== SELENOS – Selenoprotein S, Canis lupus ==

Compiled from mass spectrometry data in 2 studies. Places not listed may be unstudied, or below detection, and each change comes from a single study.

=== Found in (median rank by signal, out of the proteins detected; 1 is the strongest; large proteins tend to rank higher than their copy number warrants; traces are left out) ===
- endothelial colony-forming cells: no. 4400 of 7200 (1 study)

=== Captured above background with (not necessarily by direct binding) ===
- anti-GFP pull-downs from MDCK-C7 cells expressing tagged human claudins or GFP | claudin 15 pull-down vs GFP alone | 2.6-fold (n=4)
- anti-GFP pull-downs from MDCK-C7 cells expressing tagged human claudins or GFP | claudin 18.1 pull-down vs GFP alone | 2.3-fold (n=4)
- anti-GFP pull-downs from MDCK-C7 cells expressing tagged human claudins or GFP | claudin 18.2 pull-down vs GFP alone | 2.4-fold (n=4)
- anti-GFP pull-downs from MDCK-C7 cells expressing tagged human claudins or GFP | claudin 2 pull-down vs GFP alone | 2.1-fold (n=4)